Proximity partners of GNL3 (nucleostemin) in human HEK293 cells by BioID, compared with biotin-only controls

GNL3, also called nucleostemin, is a nucleolar GTP-binding protein involved in ribosome biogenesis and cell proliferation. Human HEK293 Flp-In T-REx cells carrying a doxycycline-inducible GNL3 fused to the promiscuous biotin ligase BirA were given doxycycline and biotin, so that proteins near GNL3 became biotinylated. These were captured on streptavidin beads and compared with pull-downs from the same cells given biotin without doxycycline, where the fusion is not expressed.

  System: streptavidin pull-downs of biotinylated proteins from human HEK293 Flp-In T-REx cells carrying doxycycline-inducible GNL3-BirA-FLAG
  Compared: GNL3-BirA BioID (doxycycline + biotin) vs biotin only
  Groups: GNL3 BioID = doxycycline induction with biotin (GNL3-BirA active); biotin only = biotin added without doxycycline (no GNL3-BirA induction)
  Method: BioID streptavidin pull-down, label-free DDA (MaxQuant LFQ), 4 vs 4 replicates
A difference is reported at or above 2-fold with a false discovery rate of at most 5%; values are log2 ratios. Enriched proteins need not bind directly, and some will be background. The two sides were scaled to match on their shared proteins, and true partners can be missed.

Of 365 proteins compared, 18 were enriched.

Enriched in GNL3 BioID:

| Gene | Accession | Log2 fold change | Consistent replicates | q |
| --- | --- | --- | --- | --- |
| MKI67 | P46013 | +7.3 | 4/4 | 0.0001 |
| GNL3 | Q9BVP2 | +6.1 | 4/4 | 0.0001 |
| NCL | P19338 | +6.0 | 4/4 | 5e-06 |
| EXOSC10 | Q01780 | +6.0 | 2/2 | 0.0009 |
| KDM3A | Q9Y4C1 | +4.8 | 3/3 | 0.006 |
| ZBTB33 | Q86T24 | +4.7 | 2/2 | 0.001 |
| RPL5 | P46777 | +4.0 | 2/2 | 0.002 |
| TOX4 | O94842 | +3.7 | 2/2 | 0.002 |
| RRP1B | Q14684 | +3.5 | 2/2 | 0.01 |
| TMPO | P42166 | +2.6 | 2/2 | 0.009 |
| CCT8 | P50990 | +2.4 | 4/4 | 0.02 |
| ZFR | Q96KR1 | +2.2 | 3/3 | 0.009 |
| RUVBL1 | Q9Y265 | +2.0 | 2/2 | 0.03 |
| NPM1 | P06748 | +1.9 | 4/4 | 0.03 |
| NOLC1 | Q14978 | +1.9 | 2/2 | 0.04 |
| NONO | Q15233 | +1.6 | 4/4 | 0.04 |
| RPS3 | P23396 | +1.5 | 4/4 | 0.009 |
| HCFC1 | P51610 | +1.4 | 4/4 | 0.03 |

Many of the enriched proteins are nucleolar, including Ki-67, nucleolin, nucleophosmin, NOLC1, RRP1B and the exosome subunit EXOSC10, which fits GNL3's place in the nucleolus and in ribosome production. GNL3 itself is strongly enriched, as expected, because the fusion is induced only with doxycycline and biotinylates itself. BioID labels proteins within a few nanometres of the bait, so these are neighbours and not necessarily direct binding partners.